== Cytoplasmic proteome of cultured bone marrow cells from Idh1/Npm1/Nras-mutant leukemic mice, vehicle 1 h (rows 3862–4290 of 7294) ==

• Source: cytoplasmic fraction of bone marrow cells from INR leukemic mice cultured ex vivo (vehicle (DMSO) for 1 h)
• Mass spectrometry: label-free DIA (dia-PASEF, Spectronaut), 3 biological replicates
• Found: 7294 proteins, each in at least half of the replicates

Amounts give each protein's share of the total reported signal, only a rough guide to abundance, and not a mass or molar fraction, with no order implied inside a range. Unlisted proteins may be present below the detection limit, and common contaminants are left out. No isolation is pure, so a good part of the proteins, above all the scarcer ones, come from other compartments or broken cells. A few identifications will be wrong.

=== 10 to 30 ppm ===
gene_name,description
Aar2,Protein AAR2 homolog
Aasdhppt,L-aminoadipate-semialdehyde dehydrogenase-phosphopantetheinyl transferase
Abhd4,(Lyso)-N-acylphosphatidylethanolamine lipase
Acadvl,"Very long-chain specific acyl-CoA dehydrogenase, mitochondrial"
Accs,1-aminocyclopropane-1-carboxylate synthase-like protein 1
Adat3,Probable inactive tRNA-specific adenosine deaminase-like protein 3
Adgre5,Adhesion G protein-coupled receptor E5
Adprm,Manganese-dependent ADP-ribose/CDP-alcohol diphosphatase
Aftph,Aftiphilin
Agfg2,Arf-GAP domain and FG repeat-containing protein 2
Ago3,Protein argonaute-3
Aldh1l1,Cytosolic 10-formyltetrahydrofolate dehydrogenase
Alkbh6,Probable RNA/DNA demethylase ALKBH6
Alox5ap,Arachidonate 5-lipoxygenase-activating protein
Ankrd10,Ankyrin repeat domain-containing protein 10
Ap4s1,AP-4 complex subunit sigma-1
Ap5b1,AP-5 complex subunit beta-1
Arfgap3,ADP-ribosylation factor GTPase-activating protein 3
Arid4b,AT-rich interactive domain-containing protein 4B
Armh3,Armadillo-like helical domain-containing protein 3
Arnt,Aryl hydrocarbon receptor nuclear translocator
Asf1b,Histone chaperone ASF1B
Atad5,ATPase family AAA domain-containing protein 5
Atg101,Autophagy-related protein 101
Atg4d,Cysteine protease ATG4D
Atp11b,Phospholipid-transporting ATPase IF
Atp5f1d,"ATP synthase F(1) complex subunit delta, mitochondrial"
Atp5me,"ATP synthase F(0) complex subunit e, mitochondrial"
Atr,Serine/threonine-protein kinase ATR
Aurkb,Aurora kinase B
Bag2,BAG family molecular chaperone regulator 2
Bak1,Bcl-2 homologous antagonist/killer
Bcat2,"Branched-chain-amino-acid aminotransferase, mitochondrial"
Bcor,BCL-6 corepressor
Bicral,BRD4-interacting chromatin-remodeling complex-associated protein-like
Bltp3b,Bridge-like lipid transfer protein family member 3B
Borcs6,BLOC-1-related complex subunit 6
Brd7,Bromodomain-containing protein 7
Brip1,Fanconi anemia group J protein homolog
Bsdc1,BSD domain-containing protein 1
Btg1,Protein BTG1
Bud13,BUD13 homolog
Cactin,Splicing factor Cactin
Calcoco1,Calcium-binding and coiled-coil domain-containing protein 1
Calu,Calumenin
Camk2d,Calcium/calmodulin-dependent protein kinase type II subunit delta
Cand2,Cullin-associated NEDD8-dissociated protein 2
Casq2,Calsequestrin-2
Cbll1,E3 ubiquitin-protein ligase Hakai
Ccdc43,Coiled-coil domain-containing protein 43
Ccnb1,G2/mitotic-specific cyclin-B1
Ccnd1,G1/S-specific cyclin-D1
Ccnl2,Cyclin-L2
Cd180,CD180 antigen
Cd36,Platelet glycoprotein 4
Cd74,H-2 class II histocompatibility antigen gamma chain
Cd82,CD82 antigen
Cdc27,Cell division cycle protein 27 homolog
Cdc45,Cell division control protein 45 homolog
Cdk12,Cyclin-dependent kinase 12
Cdk13,Cyclin-dependent kinase 13
Cdk17,Cyclin-dependent kinase 17
Cep97,Centrosomal protein of 97 kDa
Cetn3,Centrin-3
Cfl2,Cofilin-2
Champ1,Chromosome alignment-maintaining phosphoprotein 1
Chdh,"Choline dehydrogenase, mitochondrial"
Cic,Protein capicua homolog
Ckm,Creatine kinase M-type
Clcnka,Chloride channel protein ClC-Ka
Clec12a,C-type lectin domain family 12 member A
Cln5,Bis(monoacylglycero)phosphate synthase CLN5
Cnot4,CCR4-NOT transcription complex subunit 4
Coro2a,Coronin-2A
Cox5a,"Cytochrome c oxidase subunit 5A, mitochondrial"
Crcp,DNA-directed RNA polymerase III subunit RPC9
Crtc1,CREB-regulated transcription coactivator 1
Cry1,Cryptochrome-1
Crybg3,Beta/gamma crystallin domain-containing protein 3
Cstf2t,Cleavage stimulation factor subunit 2 tau variant
Cstf3,Cleavage stimulation factor subunit 3
Cwc25,Pre-mRNA-splicing factor CWC25 homolog
Cxxc1,CXXC-type zinc finger protein 1
Cyth2,Cytohesin-2
Dad1,Dolichyl-diphosphooligosaccharide--protein glycosyltransferase subunit DAD1
Ddah2,Putative hydrolase DDAH2
Ddx50,ATP-dependent RNA helicase DDX50
Dennd3,DENN domain-containing protein 3
Dgkg,Diacylglycerol kinase gamma
Dguok,"Deoxyguanosine kinase, mitochondrial"
Dhrs4,Dehydrogenase/reductase SDR family member 4
Diablo,Diablo IAP-binding mitochondrial protein
Dmap1,DNA methyltransferase 1-associated protein 1
Dnajc10,DnaJ homolog subfamily C member 10
Dock7,Dedicator of cytokinesis protein 7
Dpcd,Protein DPCD
Dph6,Diphthine--ammonia ligase
Dpy30,Protein dpy-30 homolog
Dstyk,Dual serine/threonine and tyrosine protein kinase
Dus2,tRNA-dihydrouridine(20) synthase [NAD(P)+]-like
Dusp11,RNA/RNP complex-1-interacting phosphatase
Dusp28,Dual specificity phosphatase 28
Dvl3,Segment polarity protein dishevelled homolog DVL-3
Ebna1bp2,Probable rRNA-processing protein EBP2
Eef2k,Eukaryotic elongation factor 2 kinase
Ehmt2,Histone-lysine N-methyltransferase EHMT2
Eif1a,Eukaryotic translation initiation factor 1A
Eif4enif1,Eukaryotic translation initiation factor 4E transporter
Elac1,Zinc phosphodiesterase ELAC protein 1
Ell,RNA polymerase II elongation factor ELL
Emc8,ER membrane protein complex subunit 8
Endog,"Endonuclease G, mitochondrial"
Epb41l3,Band 4.1-like protein 3
Epg5,Ectopic P granules protein 5 homolog
Epsti1,Epithelial-stromal interaction protein 1
Ercc1,DNA excision repair protein ERCC-1
Etfa,"Electron transfer flavoprotein subunit alpha, mitochondrial"
Evi5,Ecotropic viral integration site 5 protein
Exoc6b,Exocyst complex component 6B
Ezh2,Histone-lysine N-methyltransferase EZH2
F8a1,40-kDa huntingtin-associated protein
Fam151b,Protein FAM151B
Fam32a,Protein FAM32A
Fam76b,Protein FAM76B
Fbxo28,F-box only protein 28
Fbxo38,F-box only protein 38
Fchsd2,F-BAR and double SH3 domains protein 2
Fdxacb1,Ferredoxin-fold anticodon-binding domain-containing protein 1 homolog
Fez2,Fasciculation and elongation protein zeta-2
Fgd4,"FYVE, RhoGEF and PH domain-containing protein 4"
Fhit,Bis(5'-adenosyl)-triphosphatase
Filip1l,Filamin A-interacting protein 1-like
Flot1,Flotillin-1
Ftsj1,tRNA (cytidine(32)/guanosine(34)-2'-O)-methyltransferase
Fuca2,Plasma alpha-L-fucosidase
Fuom,Fucose mutarotase
Fxn,"Frataxin, mitochondrial"
Fyco1,FYVE and coiled-coil domain-containing protein 1
Gan,Gigaxonin
Gmeb1,Glucocorticoid modulatory element-binding protein 1
Gmpr,GMP reductase 1
Golga2,Golgin subfamily A member 2
Gosr2,Golgi SNAP receptor complex member 2
Gpsm1,G-protein-signaling modulator 1
Grcc10,Protein C10
Grn,Progranulin
Gtf2h2,General transcription factor IIH subunit 2
Guk1,Guanylate kinase
H2-Eb1,"H-2 class II histocompatibility antigen, E-S beta chain"
H6pd,GDH/6PGL endoplasmic bifunctional protein
Haus8,HAUS augmin-like complex subunit 8
Hemgn,Hemogen
Hint2,Adenosine 5'-monophosphoramidase HINT2
Hmg20a,High mobility group protein 20A
Hmgcl,"Hydroxymethylglutaryl-CoA lyase, mitochondrial"
Hmmr,Hyaluronan mediated motility receptor
Hsd17b10,3-hydroxyacyl-CoA dehydrogenase type-2
Hsd17b12,Very-long-chain 3-oxoacyl-CoA reductase
Hsf1,Heat shock factor protein 1
Icam1,Intercellular adhesion molecule 1
Icam2,Intercellular adhesion molecule 2
Ier3ip1,Immediate early response 3-interacting protein 1
Ifit1,Antiviral innate immune response effector IFIT1
Iftap,Intraflagellar transport-associated protein
Il1rn,Interleukin-1 receptor antagonist protein
Imp4,U3 small nucleolar ribonucleoprotein protein IMP4
Ints4,Integrator complex subunit 4
Ints8,Integrator complex subunit 8
Ireb2,Iron-responsive element-binding protein 2
Isoc2a,Isochorismatase domain-containing protein 2A
Itfg2,KICSTOR complex protein ITFG2
Itgb3,Integrin beta-3
Jak3,Tyrosine-protein kinase JAK3
Jakmip1,Janus kinase and microtubule-interacting protein 1
Jmjd1c,Probable JmjC domain-containing histone demethylation protein 2C
Junb,Transcription factor JunB
Kbtbd2,Kelch repeat and BTB domain-containing protein 2
Kctd7,BTB/POZ domain-containing protein KCTD7
Kdm4b,Lysine-specific demethylase 4B
Kdm4c,Lysine-specific demethylase 4C
Kiaa0513,Uncharacterized protein KIAA0513
Kif1c,Kinesin-like protein KIF1C
Kif3b,Kinesin-like protein KIF3B
Ksr1,Kinase suppressor of Ras 1
L3mbtl3,Lethal(3)malignant brain tumor-like protein 3
Lacc1,Purine nucleoside phosphorylase LACC1
Ldlrap1,Low density lipoprotein receptor adapter protein 1
Limk2,LIM domain kinase 2
Lpp,Lipoma-preferred partner homolog
Lrrk1,Leucine-rich repeat serine/threonine-protein kinase 1
Lsm10,U7 snRNA-associated Sm-like protein LSm10
Mak16,Protein MAK16 homolog
Map3k2,Mitogen-activated protein kinase kinase kinase 2
Mapkap1,Target of rapamycin complex 2 subunit MAPKAP1
Mast3,Microtubule-associated serine/threonine-protein kinase 3
Mavs,Mitochondrial antiviral-signaling protein
Mcfd2,Multiple coagulation factor deficiency protein 2 homolog
Meak7,MTOR-associated protein MEAK7
Med1,Mediator of RNA polymerase II transcription subunit 1
Med20,Mediator of RNA polymerase II transcription subunit 20
Med27,Mediator of RNA polymerase II transcription subunit 27
Mef2c,Myocyte-specific enhancer factor 2C
Men1,Menin
Mgat2,"Alpha-1,6-mannosyl-glycoprotein 2-beta-N-acetylglucosaminyltransferase"
Mgp,Matrix Gla protein
Mib1,E3 ubiquitin-protein ligase MIB1
Mkrn2,E3 ubiquitin-protein ligase makorin-2
Mmp13,Collagenase 3
Mocs2,Molybdopterin synthase catalytic subunit
Mphosph10,U3 small nucleolar ribonucleoprotein protein MPP10
Mrgbp,MRG/MORF4L-binding protein
Mrpl12,Large ribosomal subunit protein bL12m
Msi2,RNA-binding protein Musashi homolog 2
Mtdh,Protein LYRIC
Mtmr14,"Phosphatidylinositol-3,5-bisphosphate 3-phosphatase MTMR14"
Myc,Myc proto-oncogene protein
Myef2,Myelin expression factor 2
Mzt2,Mitotic-spindle organizing protein 2
N4bp2l1,NEDD4-binding protein 2-like 1
Naa38,"N-alpha-acetyltransferase 38, NatC auxiliary subunit"
Ncbp3,Nuclear cap-binding protein subunit 3
Ncoa1,Nuclear receptor coactivator 1
Ncoa2,Nuclear receptor coactivator 2
Ndc80,Kinetochore protein NDC80 homolog
Nedd9,Enhancer of filamentation 1
Nefm,Neurofilament medium polypeptide
Neu1,Sialidase-1
Nfu1,"NFU1 iron-sulfur cluster scaffold homolog, mitochondrial"
Nfx1,Transcriptional repressor NF-X1
Ngdn,Neuroguidin
Nhlrc3,NHL repeat-containing protein 3
Nifk,MKI67 FHA domain-interacting nucleolar phosphoprotein
Nip7,60S ribosome subunit biogenesis protein NIP7 homolog
Nipsnap3b,Protein NipSnap homolog 3B
Nlrp9c,"NACHT, LRR and PYD domains-containing protein 9C"
Nme7,Nucleoside diphosphate kinase homolog 7
Nol10,Nucleolar protein 10
Nop53,Ribosome biogenesis protein NOP53
Nptn,Neuroplastin
Nrde2,Nuclear exosome regulator NRDE2
Nsrp1,Nuclear speckle splicing regulatory protein 1
Nusap1,Nucleolar and spindle-associated protein 1
Nvl,Nuclear valosin-containing protein-like
Ocrl,Inositol polyphosphate 5-phosphatase OCRL
Ogfod1,Prolyl 3-hydroxylase OGFOD1
Ogfrl1,Opioid growth factor receptor-like protein 1
Osbpl3,Oxysterol-binding protein-related protein 3
Paat,ATPase PAAT
Palm,Paralemmin-1
Pcbd2,Pterin-4-alpha-carbinolamine dehydratase 2
Pck2,"Phosphoenolpyruvate carboxykinase [GTP], mitochondrial"
Pcmtd2,Protein-L-isoaspartate O-methyltransferase domain-containing protein 2
Pde4d,"3',5'-cyclic-AMP phosphodiesterase 4D"
Pex39,Peroxisomal biogenesis factor 39
Pex7,Peroxisomal targeting signal 2 receptor
Pgpep1,Pyroglutamyl-peptidase 1
Phf10,PHD finger protein 10
Phospho2,Pyridoxal phosphate phosphatase PHOSPHO2
Pi4kb,Phosphatidylinositol 4-kinase beta
Pik3r2,Phosphatidylinositol 3-kinase regulatory subunit beta
Pilrb,Paired immunoglobulin-like type 2 receptor beta
Pitpnc1,Cytoplasmic phosphatidylinositol transfer protein 1
Plod3,Multifunctional procollagen lysine hydroxylase and glycosyltransferase LH3
Plp1,Myelin proteolipid protein
Poldip3,Polymerase delta-interacting protein 3
Pole,DNA polymerase epsilon catalytic subunit A
Pole2,DNA polymerase epsilon subunit 2
Polr1d,DNA-directed RNA polymerases I and III subunit RPAC2
Ppp1r13b,Apoptosis-stimulating of p53 protein 1
Ppp1r37,Protein phosphatase 1 regulatory subunit 37
Prc1,Protein regulator of cytokinesis 1
Prkci,Protein kinase C iota type
Prkdc,DNA-dependent protein kinase catalytic subunit
Prpf18,Pre-mRNA-splicing factor 18
Prrc2b,Protein PRRC2B
Ptgr3,Prostaglandin reductase-3
Ptpra,Receptor-type tyrosine-protein phosphatase alpha
Pus3,tRNA pseudouridine(38/39) synthase
Pyroxd1,Pyridine nucleotide-disulfide oxidoreductase domain-containing protein 1
Q3TQI7,Splicing factor C9orf78 homolog
Q5EBG8,Uncharacterized protein C1orf50 homolog
R3hcc1l,Coiled-coil domain-containing protein R3HCC1L
R3hdm2,R3H domain-containing protein 2
Rab35,Ras-related protein Rab-35
Rab3d,Ras-related protein Rab-3D
Rad9a,Cell cycle checkpoint control protein RAD9A
Ralbp1,RalA-binding protein 1
Rap2b,Ras-related protein Rap-2b
Rasgrp4,RAS guanyl-releasing protein 4
Rbbp6,E3 ubiquitin-protein ligase RBBP6
Rbis,Ribosomal biogenesis factor
Rbm28,RNA-binding protein 28
Relch,RAB11-binding protein RELCH
Rftn1,Raftlin
Rgl1,Ral guanine nucleotide dissociation stimulator-like 1
Rgl2,Ral guanine nucleotide dissociation stimulator-like 2
Rhof,Rho-related GTP-binding protein RhoF
Rictor,Rapamycin-insensitive companion of mTOR
Rif1,Telomere-associated protein RIF1
Rimoc1,RAB7A-interacting MON1-CCZ1 complex subunit 1
Ripor2,Rho family-interacting cell polarization regulator 2
Rlim,E3 ubiquitin-protein ligase RLIM
Rnf214,RING finger protein 214
Rnf220,E3 ubiquitin-protein ligase Rnf220
Rpf2,Ribosome production factor 2 homolog
Rps19bp1,Active regulator of SIRT1
Rrp8,Ribosomal RNA-processing protein 8
Rsl24d1,Probable ribosome biogenesis protein RLP24
Rsrc1,Serine/Arginine-related protein 53
Rtn4,Reticulon-4
Sacm1l,Phosphatidylinositol-3-phosphatase SAC1
Sap130,Histone deacetylase complex subunit SAP130
Scrib,Protein scribble homolog
Scyl3,Protein-associating with the carboxyl-terminal domain of ezrin
Sdf2l1,Stromal cell-derived factor 2-like protein 1
Sec22a,Vesicle-trafficking protein SEC22a
Secisbp2,Selenocysteine insertion sequence-binding protein 2
Secisbp2l,Selenocysteine insertion sequence-binding protein 2-like
Seh1l,Nucleoporin SEH1
Sell,L-selectin
Sepsecs,O-phosphoseryl-tRNA(Sec) selenium transferase
Sergef,Secretion-regulating guanine nucleotide exchange factor
Serpinb8,Serpin B8
Serpinc1,Antithrombin-III
Setd1a,Histone-lysine N-methyltransferase SETD1A
Setd2,Histone-lysine N-methyltransferase SETD2
Setd6,N-lysine methyltransferase SETD6
Setdb1,Histone-lysine N-methyltransferase SETDB1
Sgo2a,Shugoshin 2A
Sh2d5,SH2 domain-containing protein 5
Sharpin,Sharpin
Shkbp1,SH3KBP1-binding protein 1
Shq1,Protein SHQ1 homolog
Siae,Sialate O-acetylesterase
Sil1,Nucleotide exchange factor SIL1
Slc16a1,Monocarboxylate transporter 1
Slc16a3,Monocarboxylate transporter 4
Slc7a5,Large neutral amino acids transporter small subunit 1
Slpi,Antileukoproteinase
Smarcad1,SWI/SNF-related matrix-associated actin-dependent regulator of chromatin subfamily A containing DEAD/H box 1
Smchd1,Structural maintenance of chromosomes flexible hinge domain-containing protein 1
Smcr8,Guanine nucleotide exchange protein SMCR8
Smpdl3b,Acid sphingomyelinase-like phosphodiesterase 3b
Sntb2,Beta-2-syntrophin
Snx11,Sorting nexin-11
Snx29,Sorting nexin-29
Sort1,Sortilin
Spag5,Sperm-associated antigen 5
Spc24,Kinetochore protein Spc24
Spp2,Secreted phosphoprotein 24
Srpk2,SRSF protein kinase 2
Srxn1,Sulfiredoxin-1
Ssh2,Protein phosphatase Slingshot homolog 2
Ssna1,Microtubule nucleation factor SSNA1
Ssr1,Translocon-associated protein subunit alpha
Ssr4,Translocon-associated protein subunit delta
Sting1,Stimulator of interferon genes protein
Stk11,Serine/threonine-protein kinase STK11
Suclg1,"Succinate--CoA ligase [ADP/GDP-forming] subunit alpha, mitochondrial"
Suclg2,"Succinate--CoA ligase [GDP-forming] subunit beta, mitochondrial"
Supt7l,STAGA complex 65 subunit gamma
Swi5,DNA repair protein SWI5 homolog
Tada1,Transcriptional adapter 1
Taf1,Transcription initiation factor TFIID subunit 1
Taf10,Transcription initiation factor TFIID subunit 10
Taf6l,TAF6-like RNA polymerase II p300/CBP-associated factor-associated factor 65 kDa subunit 6L
Taf9,Transcription initiation factor TFIID subunit 9
Tango6,Transport and Golgi organization protein 6 homolog
Tapbp,Tapasin
Tbc1d10b,TBC1 domain family member 10B
Tbc1d23,TBC1 domain family member 23
Tent4b,Terminal nucleotidyltransferase 4B
Tent5a,Terminal nucleotidyltransferase 5A
Tex2,Testis-expressed protein 2
Tfam,"Transcription factor A, mitochondrial"
Tfe3,Transcription factor E3
Tfrc,Transferrin receptor protein 1
Thap11,THAP domain-containing protein 11
Thap12,52 kDa repressor of the inhibitor of the protein kinase
Thoc7,THO complex subunit 7 homolog
Thumpd2,U6 snRNA (guanine-N(2))-methyltransferase THUMPD2
Timm8a1,Mitochondrial import inner membrane translocase subunit Tim8 A
Tipin,TIMELESS-interacting protein
Tlr2,Toll-like receptor 2
Tmed8,Protein TMED8
Tnfaip8l1,Tumor necrosis factor alpha-induced protein 8-like protein 1
Tox4,TOX high mobility group box family member 4
Traf2,TNF receptor-associated factor 2
Trappc14,Trafficking protein particle complex subunit 14
Trdmt1,tRNA (cytosine(38)-C(5))-methyltransferase
Trim34a,E3 ubiquitin-protein ligase TRIM34A
Trpc4ap,Short transient receptor potential channel 4-associated protein
Trps1,Zinc finger transcription factor Trps1
Tsc22d3,TSC22 domain family protein 3
Ttc33,Tetratricopeptide repeat protein 33
Ttc39c,Tetratricopeptide repeat protein 39C
Ttf2,Transcription termination factor 2
Tti1,TELO2-interacting protein 1 homolog
Tti2,TELO2-interacting protein 2
Tubgcp5,Gamma-tubulin complex component 5
Tufm,"Elongation factor Tu, mitochondrial"
Tut4,Terminal uridylyltransferase 4
Ube2e3,Ubiquitin-conjugating enzyme E2 E3
Ube2l6,Ubiquitin/ISG15-conjugating enzyme E2 L6
Uimc1,BRCA1-A complex subunit RAP80
Uqcrfs1,"Cytochrome b-c1 complex subunit Rieske, mitochondrial"
Usb1,U6 snRNA phosphodiesterase 1
Usp38,Ubiquitin carboxyl-terminal hydrolase 38
Utp4,U3 small nucleolar RNA-associated protein 4 homolog
Vapa,Vesicle-associated membrane protein-associated protein A
Vps37c,Vacuolar protein sorting-associated protein 37C
Vps41,Vacuolar protein sorting-associated protein 41 homolog
Vps72,Vacuolar protein sorting-associated protein 72 homolog
Vps8,Vacuolar protein sorting-associated protein 8 homolog
Wac,WW domain-containing adapter protein with coiled-coil
Wbp4,WW domain-binding protein 4
Wdr45b,WD repeat domain phosphoinositide-interacting protein 3
Wdr55,WD repeat-containing protein 55
Wdr7,WD repeat-containing protein 7
Wdr74,WD repeat-containing protein 74
Wdr76,WD repeat-containing protein 76
Whr1,Winged helix repair factor 1
Xiap,E3 ubiquitin-protein ligase XIAP
Ylpm1,YLP motif-containing protein 1
Zc3hav1l,Zinc finger CCCH-type antiviral protein 1-like
Znf511,Zinc finger protein 511
Znf830,Zinc finger protein 830
Zng1,Zinc-regulated GTPase metalloprotein activator 1
Zyg11b,Protein zyg-11 homolog B